== Drosophila melanogaster jdp J domain-containing protein ==

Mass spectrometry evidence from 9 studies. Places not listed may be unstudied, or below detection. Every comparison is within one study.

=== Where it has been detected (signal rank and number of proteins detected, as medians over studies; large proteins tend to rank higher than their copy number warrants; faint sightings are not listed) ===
* head: #210 of 4600 (4 studies, 130 to 290)
* larva: #1100 of 5100 (2 studies, 350 to 1800)
* prepupa: #1400 of 6900 (1 study)
* whole body: #2000 of 4900 (2 studies, 1800 to 2200)
* testis: #3800 of 5700 (1 study)

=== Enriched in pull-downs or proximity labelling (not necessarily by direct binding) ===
* NeutrAvidin pull-downs of biotinylated proteins from fat body of Drosophila melanogaster larvae 0 h after wing imaginal disc ablation; cytosolic V5-TurboID vs lacZ without TurboID: 2.8-fold (n=3)
* NeutrAvidin pull-downs of biotinylated proteins from fat body of non-ablated Drosophila melanogaster larvae, sampled at the 0 h time point; cytosolic V5-TurboID vs lacZ without TurboID: 8.2-fold (n=3)